# emilin1b, Elastin microfibril interfacer 1b, Danio rerio

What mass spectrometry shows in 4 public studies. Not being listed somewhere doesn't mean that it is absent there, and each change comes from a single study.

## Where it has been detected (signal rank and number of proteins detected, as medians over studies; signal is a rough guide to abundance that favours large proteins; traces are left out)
- atrium; #1600 of 5300 (1 study)
- ventricle; #1700 of 5000 (1 study)
- larval trunk; #2800 of 5700 (1 study)

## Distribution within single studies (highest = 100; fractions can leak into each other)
- fractions of heart ventricle: decellularized extracellular matrix 100, half-decellularized extracellular matrix 53

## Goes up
- day 14 (stationary phase) vs day 8 (exponential phase), in zebrafish PAC2 embryonic cell line cultured cells: 5.6-fold (n=4)

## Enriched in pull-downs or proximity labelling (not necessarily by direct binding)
- fully decellularized vs native whole ventricles, in ventricles of adult zebrafish hearts: quantified only in fully decellularized (n=3)
- half-decellularized vs native whole ventricles, in ventricles of adult zebrafish hearts: quantified only in half decellularized (n=3)